== eef-1A.1, Elongation factor 1-alpha, Caenorhabditis elegans ==

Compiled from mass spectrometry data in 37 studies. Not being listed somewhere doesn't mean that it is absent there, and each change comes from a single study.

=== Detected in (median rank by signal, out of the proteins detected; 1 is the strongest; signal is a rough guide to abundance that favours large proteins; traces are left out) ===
- gravid adult  #1 of 3400 (1 study)
- larva  #1 of 3300 (1 study)
- gonad  #1 of 2500 (1 study)
- intestine  #1 of 2100 (1 study)
- adult worm  #1 of 2100 (1 study)
- whole worm  #1 of 1400 (1 study)
- whole body  #2 of 4700 (11 studies, middle half 1 to 10)
- whole organism  #2 of 3800 (7 studies, 1 to 8)
- L4 larva  #2 of 3800 (2 studies, 1 to 3)
- dauer larva  #3 of 3100 (1 study)
- embryo  #4 of 1900 (1 study)
- whole animal  #7 of 4300 (5 studies, 1 to 38)
- whole body (Caenorhabditis elegans with Salmonella enterica)  #2 of 320 (1 study)
- young adult  #6 of 3000 (4 studies, 4 to 12)
- germline  #4 of 720 (1 study)

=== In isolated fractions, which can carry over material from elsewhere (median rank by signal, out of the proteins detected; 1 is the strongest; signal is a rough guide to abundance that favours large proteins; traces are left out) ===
- whole-animal lysate, insoluble fraction  #1 of 2700 (1 study)
- whole-animal lysate, soluble fraction  #4 of 4000 (1 study)
- whole animal, insoluble fraction  #6 of 3900 (1 study)
- larva, soluble fraction  #3 of 790 (1 study)
- L4 larva, mitochondria  #12 of 5900 (1 study)
- whole animal, polysomes  #22 of 2900 (1 study)

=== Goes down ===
- adult day 10 vs adult day 1, in single whole adult Caenorhabditis elegans worms: 1.5× (n=10)
- daf-2(e1370) vs wild type, both at day 15 of adulthood, in whole adult C. elegans worms: 2.3× (n=4)
- adult day 12 vs adult day 2, both control RNAi, in whole adult Caenorhabditis elegans worms fed E. coli HT115: 1.6× (n=5)

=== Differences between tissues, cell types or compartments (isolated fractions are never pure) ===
- gonad vs intestine, in Caenorhabditis elegans: 1.8× higher (n=3)